Dmel\CG4332 (Lipid scramblase CLPTM1L) in Drosophila melanogaster [Q9VYG3]

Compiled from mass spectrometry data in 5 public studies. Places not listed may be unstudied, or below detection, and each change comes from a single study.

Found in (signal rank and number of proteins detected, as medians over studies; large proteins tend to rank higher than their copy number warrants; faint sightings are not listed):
larva; no. 2400 of 5100 (2 studies, 2100 to 2800)
S2R+ cells; no. 2400 of 4200 (1 study)
prepupa; no. 3200 of 6900 (1 study)
testis; no. 3900 of 5700 (1 study)

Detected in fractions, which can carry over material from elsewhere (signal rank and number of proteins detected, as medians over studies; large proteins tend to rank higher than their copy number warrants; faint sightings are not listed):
embryo, nucleus; no. 960 of 3600 (1 study)